Title: Methanococcus maripaludis MMP0157 – DNA-binding protein MMP0157

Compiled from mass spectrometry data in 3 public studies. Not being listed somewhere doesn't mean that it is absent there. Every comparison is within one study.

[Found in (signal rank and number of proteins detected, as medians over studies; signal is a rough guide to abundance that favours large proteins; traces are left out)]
- cultured cells (Methanococcus maripaludis with Desulfovibrio vulgaris); rank 470 of 3000 (1 study)
- cultured cells; rank 410 of 730 (3 studies, 94 to 460)

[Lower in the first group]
- syntrophic coculture of Methanococcus maripaludis and Desulfovibrio vulgaris; HR2 coculture sample 300 vs ancestral coculture: 1.6x (n=5)
- syntrophic coculture of Methanococcus maripaludis and Desulfovibrio vulgaris; HR2 coculture sample 1000 vs ancestral coculture: 3.8x (n=5)